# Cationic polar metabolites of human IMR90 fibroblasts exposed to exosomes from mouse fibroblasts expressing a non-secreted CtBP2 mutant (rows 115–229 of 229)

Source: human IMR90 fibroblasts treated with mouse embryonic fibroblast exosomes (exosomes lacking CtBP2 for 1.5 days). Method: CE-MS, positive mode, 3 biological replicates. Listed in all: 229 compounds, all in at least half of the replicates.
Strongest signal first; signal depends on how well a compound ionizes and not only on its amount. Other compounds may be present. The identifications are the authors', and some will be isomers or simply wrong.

115. Homoserine lactone
116. Cysteine-glutathione disulfide
117. Dopamine
118. Aspartyllysine
119. Morpholine
120. Xanthine
121. 1-Methyladenosine
122. N6-Methyllysine
123. Carnosine
124. 1-Methyl-2-pyrrolidone
125. gamma-Glutamylserine  seen in 2 of 3
126. Thr-Asp
127. Deoxycytidine
128. Urocanic acid
129. gamma-Glutamylphenylalanine
130. Benzylamine
131. 5-Hydroxylysine
132. cis-4-Hydroxyproline
133. Arg-Glu
134. N6,N6-Dimethyllysine
135. gamma-Glutamylalanine
136. Trigonelline
137. 3-Hydroxyproline
138. CAR 5:1
139. NMN
140. Crotonobetaine
141. O-Acetylhomoserine
142. Pyridoxamine
143. Guanine
144. Carboxymethyllysine
145. Gly-Hyp
146. Cysteine
147. His-Glu
148. gamma-Glu-Val-Gly
149. Tyrosine methyl ester
150. 1-Methyl-4-imidazoleacetic acid
151. 2-Methylthiazolidine-4-carboxylic acid
152. Imidazole-4-acetic acid
153. Azetidine-2-carboxylic acid  seen in 2 of 3
154. SDMA
155. S-Methylcysteine
156. Dimethylglycine
157. 2-Amino-2-methyl-1-propanol
158. Tyr-Glu
159. 3-Aminoisobutyric acid
160. N1-Methylguanosine
161. N1-Acetylspermidine
162. Glucosamine
163. N-Formylkynurenine
164. N-Acetylgalactosamine
165. S-Carboxymethylcysteine
166. N-Methylarginine
167. Pyroglutamine
168. Imidazolepropionic acid
169. Succinyladenosine
170. Tyr-Arg
171. CAR 8:0
172. Cyclohexylamine
173. Succinylcarnitine
174. gamma-Glutamyltyrosine
175. S-Nitrosoglutathione
176. Glycylsarcosine
177. Glutarylcarnitine
178. N-Acetylarginine
179. Pyridoxine 5'-phosphate
180. Betaine aldehyde
181. Homoarginine
182. 3-Methylcytidine
183. 1-Amino-2-propanol
184. Ile-Pro-Pro
185. 6-Aminohexanoic acid
186. 5-Aminolevulinic acid
187. Deoxyguanosine
188. N-Acetylhistidine
189. Mannosamine
190. Trimethylamine N-oxide
191. gamma-Glutamyllysine
192. Cadaverine
193. gamma-Glutamylarginine
194. Imidazolelactic acid
195. Diisopropanolamine
196. gamma-Glutamylasparagine
197. gamma-Carboxyglutamic acid
198. Ectoine
199. gamma-Glutamyltryptophan
200. Acetylcholine
201. N-Acetylglucosylamine
202. Anserine
203. Piperidine
204. 4-Methyl-5-thiazoleethanol
205. Serotonin
206. Tryptamine
207. N8-Acetylspermidine
208. 5'-Deoxyadenosine
209. 2-Aminooctanoic acid
210. Guanidoacetic acid
211. gamma-Glutamylhistidine
212. Val-Pro-Pro
213. Folic acid
214. 4-Acetamido-2-aminobutanoic acid
215. beta-Alanyl-lysine
216. N2,N2-Dimethylguanosine
217. gamma-Glutamylmethionine
218. CAR 12:0  seen in 2 of 3
219. 5-Methylcytidine
220. 2'-Deoxyinosine
221. Cysteinylglycine
222. Cytosine
223. Isonicotinamide  seen in 2 of 3
224. Homocysteine
225. Histamine
226. Homocarnosine
227. Tropine
228. 7-Methylguanine
229. Methylguanidine